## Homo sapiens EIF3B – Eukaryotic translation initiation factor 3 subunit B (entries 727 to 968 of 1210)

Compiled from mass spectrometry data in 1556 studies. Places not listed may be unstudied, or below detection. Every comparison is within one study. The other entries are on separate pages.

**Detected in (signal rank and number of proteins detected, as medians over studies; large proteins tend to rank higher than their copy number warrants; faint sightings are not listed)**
- mature monocyte-derived dendritic cells [#1000 of 3800 (1 study)]
- proximal tubular epithelial cells [#1300 of 6400 (1 study)]
- Mast97 cells [#1600 of 8700 (1 study)]
- brain [#1200 of 4900 (4 studies, 1000 to 1400)]
- stratum corneum [#1000 of 3500 (1 study)]
- entorhinal cortex [#1200 of 4800 (1 study)]
- liver [#1200 of 4700 (21 studies, middle half 900 to 1300)]
- MCF7-TR cells [#610 of 1300 (1 study)]
- HSC-6 cells [#980 of 3200 (1 study)]
- SNU-475 cells [#550 of 1000 (1 study)]
- dermis [#870 of 2500 (2 studies, 420 to 1300)]
- monocyte-derived mature dendritic cells (Homo sapiens with Human alphaherpesvirus 1) [#1100 of 3900 (1 study)]
- visceral adipose tissue [#840 of 2400 (2 studies, 830 to 860)]
- BJ fibroblasts [#870 of 2500 (1 study)]
- trigeminal ganglion [#830 of 2300 (1 study)]
- breast [#1100 of 4200 (4 studies, 580 to 1700)]
- neutrophils [#970 of 3100 (4 studies, 600 to 1300)]
- HEK293T cells (Homo sapiens with Human immunodeficiency virus 2) [#500 of 810 (1 study)]
- maternal-fetal contact region [#610 of 1200 (1 study)]
- HCC38 cells [#550 of 960 (1 study)]
- VL-17A cells [#1400 of 6100 (1 study)]
- premotor cortex [#1100 of 3700 (1 study)]
- hepatocytes [#1100 of 3500 (7 studies, 940 to 1700)]
- platelets [#1100 of 3500 (5 studies, 840 to 1200)]
- testicular peritubular cells [#920 of 2600 (2 studies, 800 to 1000)]
- mature monocyte-derived dendritic cells (Homo sapiens with human herpesvirus 2) [#1100 of 3800 (1 study)]
- iPSC-derived neural stem cells (Homo sapiens with Zika virus) [#710 of 1500 (1 study)]
- follicular fluid [#580 of 980 (1 study)]
- blood neutrophils [#1100 of 3800 (9 studies, middle half 790 to 1200)]
- right atrium [#1400 of 5200 (2 studies, 1200 to 1500)]
- MAST109 cells [#1700 of 8700 (1 study)]
- meningioma [#870 of 2100 (1 study)]
- lymph node [#840 of 2000 (1 study)]
- alveolar type 2 epithelial cells [#950 of 2600 (1 study)]
- interventricular septum [#1400 of 5400 (1 study)]
- iPSC-derived neural stem cells (Homo sapiens with Dengue virus) [#730 of 1500 (1 study)]
- KCNR cells [#1800 of 8700 (1 study)]
- iPSC-derived skeletal muscle cells [#650 of 1200 (1 study)]
- oocytes [#830 of 1900 (1 study)]
- 2-cell embryo [#1500 of 6100 (1 study)]
- hepatocyte spheroids [#1100 of 3200 (3 studies, 1000 to 1200)]
- sperm [#1200 of 4000 (7 studies, 470 to 1400)]
- intestine [#930 of 2400 (2 studies, 540 to 1300)]
- small intestine epithelium [#570 of 890 (1 study)]
- hepatocyte-like cells [#1100 of 3300 (1 study)]
- femoral artery [#1200 of 3600 (1 study)]
- gingival epithelial cells [#650 of 1100 (1 study)]
- thoracic aorta [#1600 of 6800 (1 study)]
- kidney [#1100 of 3200 (7 studies, 930 to 1500)]
- HepaRG cells [#920 of 2200 (3 studies, 790 to 1300)]
- duodenum [#680 of 1200 (1 study)]
- iPSC-derived neural stem cells [#770 of 1500 (1 study)]
- lung alveoli [#820 of 1700 (1 study)]
- iPSC-derived midbrain dopaminergic neurons [#1600 of 6800 (2 studies, 980 to 2300)]
- tear fluid [#1100 of 3000 (5 studies, 700 to 1400)]
- jejunal mucosa [#1600 of 6400 (1 study)]
- NBL-S cells [#1300 of 3900 (1 study)]
- gastric tumor tissue immune cells [#810 of 1600 (1 study)]
- mature scar [#760 of 1400 (1 study)]
- uterine fluid [#1000 of 2400 (1 study)]
- bronchoalveolar lavage fluid [#880 of 1800 (3 studies, 450 to 2700)]
- menstrual blood-derived mesenchymal stem cells [#730 of 1300 (1 study)]
- RMG-1 cells [#1000 of 2500 (1 study)]
- cerebral cortex [#1500 of 5500 (5 studies, 710 to 2400)]
- metastatic tumor [#940 of 2100 (1 study)]
- myotubes [#1000 of 2500 (3 studies, 310 to 1200)]
- intrahepatic cholangiocarcinoma cell lines [#1100 of 2700 (1 study)]
- Hs68 cells [#710 of 1200 (1 study)]
- glioblastoma tumor [#1200 of 3100 (1 study)]
- muscle-tendon tissue [#1200 of 3000 (1 study)]
- fibroblastic foci [#940 of 2000 (2 studies, 780 to 1100)]
- left ventricle [#1500 of 5000 (5 studies, 730 to 2300)]
- blood platelets [#1100 of 2600 (4 studies, 770 to 1400)]
- gastric tumor tissue [#820 of 1500 (1 study)]
- diffuse intrinsic pontine glioma cells [#1100 of 2600 (1 study)]
- left atrium [#1600 of 5300 (1 study)]
- thrombus [#1100 of 2300 (1 study)]
- gingival crevicular fluid (Homo sapiens with microbial community) [#1100 of 2500 (1 study)]
- glomeruli [#1400 of 3800 (2 studies, 920 to 1800)]
- prostate [#1100 of 2500 (3 studies, 870 to 1300)]
- rectal cancer [#1400 of 4000 (1 study)]
- pancreatic tumor stroma [#980 of 1900 (1 study)]
- decidua [#970 of 1900 (1 study)]
- carotid atherosclerotic plaque [#1500 of 4400 (1 study)]
- olfactory bulb [#1200 of 3000 (2 studies, 970 to 1500)]
- amnion [#1000 of 2100 (1 study)]
- stem cell-derived islets [#1600 of 4700 (1 study)]
- skeletal muscle fibers [#1100 of 2400 (5 studies, 780 to 2100)]
- pancreatic stroma [#1000 of 2000 (1 study)]
- small airway [#1200 of 2600 (1 study)]
- high-grade glioma [#1400 of 3500 (2 studies, 830 to 1900)]
- skeletal muscle [#1200 of 2600 (12 studies, middle half 920 to 1300)]
- thyroid [#1000 of 1900 (3 studies, 1000 to 1100)]
- right atrial appendage [#1500 of 3900 (1 study)]
- nasal secretions [#880 of 1400 (1 study)]
- frontal cortex [#1500 of 4100 (3 studies, 1100 to 1700)]
- epithelium overlying fibroblastic foci [#1200 of 2500 (1 study)]
- brainstem [#1500 of 4000 (1 study)]
- sputum [#1000 of 1900 (2 studies, 840 to 1300)]
- adrenal medulla [#1200 of 2400 (1 study)]
- melanoma tumor [#1300 of 2700 (1 study)]
- oral squamous cell carcinoma tissue [#1000 of 1700 (1 study)]
- drain fluid [#930 of 1500 (1 study)]
- glomerulus [#1000 of 1900 (3 studies, 820 to 1100)]
- teratoma [#1400 of 3400 (1 study)]
- jejunal enterocytes [#1900 of 6200 (1 study)]
- amniotic fluid cells [#1200 of 2200 (2 studies, 1100 to 1200)]
- seminal vesicle [#1100 of 1800 (1 study)]
- anus [#1300 of 2600 (1 study)]
- meninges [#1300 of 2800 (2 studies, 1300 to 1400)]
- white matter [#1400 of 3100 (4 studies, 560 to 1700)]
- HCA2 fibroblasts [#1100 of 2000 (1 study)]
- type 1 skeletal muscle fibers [#1100 of 1900 (1 study)]
- dorsolateral prefrontal cortex [#1400 of 2800 (1 study)]
- cerebellum [#1700 of 3700 (4 studies, 1400 to 2100)]
- hippocampus [#1800 of 4200 (3 studies, 1200 to 2500)]
- substantia nigra [#2000 of 5000 (2 studies, 1800 to 2100)]
- type 2 skeletal muscle fibers [#1200 of 1900 (1 study)]
- soleus muscle [#1900 of 4700 (2 studies, 1100 to 2800)]
- left atrial appendage [#1300 of 2200 (1 study)]
- bile [#1300 of 2000 (2 studies)]
- infrarenal aorta [#1400 of 2300 (1 study)]
- heart [#1900 of 4200 (3 studies, 1200 to 2100)]
- carotid artery [#1400 of 2200 (1 study)]
- temporal artery [#1900 of 4200 (1 study)]
- left ventricle myocardium [#1600 of 2700 (2 studies, 1300 to 1900)]
- mammary xenograft tumor (Homo sapiens with Mus musculus) [#2800 of 8100 (1 study)]
- medulla oblongata [#1700 of 2900 (1 study)]
- sensorimotor cortex [#1900 of 3200 (1 study)]
- temporal cortex [#2300 of 4800 (2 studies, 2200 to 2300)]
- middle temporal gyrus [#1900 of 3200 (1 study)]
- blood [#2000 of 3400 (1 study)]
- PEO1 cells [#2700 of 6300 (1 study)]
- aortic valve [#2200 of 3800 (1 study)]
- parietal cortex [#2200 of 3700 (1 study)]
- occipital artery [#2400 of 4200 (1 study)]
- myocardium [#1900 of 2800 (1 study)]
- temporal lobe [#2400 of 3800 (1 study)]
- hippocampal graft (Homo sapiens with Mus musculus) [#3500 of 7600 (1 study)]
- occipital cortex [#2600 of 3800 (1 study)]

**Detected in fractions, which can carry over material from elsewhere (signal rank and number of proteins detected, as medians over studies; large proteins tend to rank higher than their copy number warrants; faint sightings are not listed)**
- Huh7 cells, cytoplasm [#90 of 5700 (1 study)]
- Huh7 cells, culture medium [#70 of 1400 (1 study)]
- U2OS cells, microtubule-enriched residue [#110 of 2800 (1 study)]
- HEK293 cells, polysome fractions 11-20 [#100 of 2300 (1 study)]
- HNSCC cell lines, culture medium [#120 of 3000 (1 study)]
- SW1353 cells, ribosomes [#45 of 360 (1 study)]
- fibroblasts, organelles (Homo sapiens with Murine respirovirus) [#200 of 6700 (1 study)]
- fibroblasts, organelles [#210 of 6700 (1 study)]
- HCT116 cells, cytoplasm [#150 of 3000 (2 studies, 110 to 200)]
- MDA-MB-231 cells, sheddome supernatant [#130 of 2100 (1 study)]
- MDA-MB-468 cells, culture medium [#150 of 2400 (1 study)]
- H1703 cells, culture medium [#99 of 1100 (1 study)]
- SUIT-2 cells, culture medium [#130 of 1900 (1 study)]
- HEK293F cells, sucrose cushion pellet [#140 of 2000 (1 study)]
- Expi293F cells, extracellular vesicles [#160 of 2900 (1 study)]
- HEK293 cells, soluble fraction [#200 of 4300 (1 study)]
- pancreatic cancer cell lines, culture medium [#210 of 4100 (1 study)]
- K562 cells, NP-40-soluble fraction [#240 of 5400 (1 study)]
- K562 cells, lysosomal insoluble fraction [#200 of 3600 (1 study)]
- HEK293 cells, cytosol [#160 of 2200 (2 studies, 100 to 210)]
- lung cancer cell lines, culture medium [#240 of 4100 (1 study)]
- HEK293T cells, FUS droplets [#180 of 2400 (1 study)]
- MT-2 cells, culture medium (Homo sapiens with human T-lymphotropic virus 1) [#110 of 830 (1 study)]
- MHCCLM3 cells, extracellular vesicles [#150 of 1500 (1 study)]
- H1975 cells, culture medium [#130 of 1200 (1 study)]
- RT4 cells, amyloid fraction [#140 of 1300 (1 study)]
- cerebrospinal fluid, extracellular vesicles [#86 of 470 (1 study)]
- MHCC97L cells, extracellular vesicles [#150 of 1500 (1 study)]
- H1299 cells, nuclear inclusions [#240 of 3300 (1 study)]
- colorectal cancer cell lines, culture medium [#270 of 4100 (1 study)]
- L363 cells, cell surface [#250 of 3000 (1 study)]
- MIHA cells, extracellular vesicles [#200 of 1800 (1 study)]
- fibroblasts, cytosol [#370 of 6100 (1 study)]
- C-33 A cells, cytoplasm [#230 of 2300 (1 study)]
- HCT116 cells, culture medium [#230 of 2400 (2 studies, 200 to 270)]
- HEK293 cells, polysome fractions 9-10 [#260 of 2900 (1 study)]
- MCF-7 cells, extracellular vesicles [#220 of 2100 (3 studies, 110 to 340)]
- PC-3 cells, membranes [#330 of 4600 (1 study)]
- fibroblasts, cytosol (Homo sapiens with Murine respirovirus) [#390 of 5900 (1 study)]
- rhabdomyosarcoma cells, membranes [#340 of 4500 (1 study)]
- HCT116 cells, nucleus [#300 of 3500 (3 studies, 240 to 1200)]
- HEK293F cells, cytosol [#280 of 2900 (1 study)]
- KG-1a cells, SMA-resistant membranes [#260 of 2700 (1 study)]
- naive pluripotent stem cells, chromatin [#390 of 5600 (1 study)]
- HEK293F cells, cytoplasm [#390 of 5700 (1 study)]
- cancer-associated fibroblasts, culture medium [#340 of 4100 (1 study)]
- Jurkat cells, extracellular vesicles [#300 of 3100 (2 studies, 260 to 340)]
- kidney organoids, cellular fraction [#350 of 4100 (1 study)]
- Jurkat cells, nucleus [#240 of 1900 (1 study)]
- AMO-1 cells, cell surface [#300 of 2600 (3 studies, 250 to 710)]
- ARH-77 cells, cell surface [#290 of 2500 (1 study)]
- HPDE cells, culture medium [#270 of 2000 (1 study)]
- LNCaP cells, extracellular vesicles [#380 of 3800 (1 study)]
- HCT116 cells, extracellular vesicles [#260 of 1800 (1 study)]
- BEAS-2B cells, cytoplasm [#380 of 3800 (1 study)]
- BJ fibroblasts, protein aggregates [#240 of 1500 (1 study)]
- PANC-1 cells, culture medium [#290 of 2200 (2 studies, 280 to 300)]
- H2228 cells, culture medium [#230 of 1300 (1 study)]
- BLaER1 cells, chromatin [#440 of 4800 (1 study)]
- AGS cells, extracellular vesicles (Homo sapiens with Helicobacter pylori) [#250 of 1600 (1 study)]
- MIA PaCa-2 cells, culture medium [#330 of 2600 (2 studies, 260 to 410)]
- JEG-3 cells, extracellular vesicles [#260 of 1600 (1 study)]
- AGS cells, extracellular vesicles [#250 of 1400 (1 study)]
- RKO cells, culture medium [#310 of 2200 (1 study)]
- HT-1197 cells, amyloid fraction [#260 of 1500 (1 study)]
- KM12L4a cells, culture medium [#350 of 2700 (1 study)]
- K562 cells, lysosomes [#410 of 3700 (1 study)]
- glioblastoma cells, culture medium [#320 of 2300 (2 studies, 220 to 420)]
- SW480 cells, extracellular vesicles [#300 of 2000 (1 study)]
- MDA-MB-231 cells, culture medium [#360 of 2800 (2 studies, 230 to 490)]
- virions (Zaire ebolavirus with Homo sapiens) [#390 of 3300 (1 study)]
- RPMI 8226 cells, cell surface [#370 of 2900 (2 studies, 350 to 390)]
- U937 cells, culture medium [#320 of 2100 (1 study)]
- HEK293T cells, microsomes [#550 of 6400 (1 study)]
- HUVEC, culture medium [#400 of 3100 (1 study)]
- DiFi cells, extracellular nanoparticles [#260 of 1300 (1 study)]
- HEK293T cells, culture medium [#280 of 1600 (1 study)]
- H522 cells, culture medium [#260 of 1300 (1 study)]
- fibroblasts, nucleus (Homo sapiens with Murine respirovirus) [#600 of 6600 (1 study)]
- fibroblasts, nucleus [#600 of 6600 (1 study)]
- MDA-MB-231 cells, cytosol [#480 of 4200 (1 study)]
- AsPC-1 cells, culture medium [#270 of 1300 (1 study)]
- vascular smooth muscle cells, extracellular vesicles [#460 of 3900 (1 study)]
- breast fibroblasts, extracellular vesicles [#260 of 1100 (1 study)]
- BEAS-2B cells, nucleus [#450 of 3600 (1 study)]
- fetal cortex cerebroids, cellular CHAPS-soluble fraction [#390 of 2700 (1 study)]
- MOLM-13 cells, mitochondria [#350 of 2100 (1 study)]
- HEK293 cells, extracellular vesicles [#210 of 770 (1 study)]
- SW1573 cells, culture medium [#240 of 970 (1 study)]
- NCI-H358 cells in decellularized lung scaffold, extracellular matrix extract (Homo sapiens with Rattus norvegicus) [#420 of 3000 (1 study)]
- MOLM-14 cells, extracellular vesicles [#410 of 2800 (1 study)]
- JEG-3 cells, extracellular vesicles (Homo sapiens with Zika virus) [#320 of 1600 (1 study)]
- apoptotic bodies, extracellular vesicles [#380 of 2200 (1 study)]
- HT-29 cells, extracellular vesicles [#380 of 2300 (1 study)]
- primary NK cells, extracellular vesicles [#330 of 1700 (1 study)]
- brain microvascular endothelial cells, extracellular vesicles [#380 of 2200 (2 studies, 320 to 440)]
- SU-DHL-5 cells, chromatin [#480 of 3400 (1 study)]
- U2OS cells, mitochondria-enriched membranes [#520 of 3900 (1 study)]
- 1411H cells, culture medium [#270 of 990 (1 study)]
- AC16 cells, extracellular vesicles [#380 of 2000 (1 study)]
- pancreatic ductal adenocarcinoma cells, secretome [#470 of 3100 (1 study)]
- HaCaT cells, culture medium [#280 of 1100 (1 study)]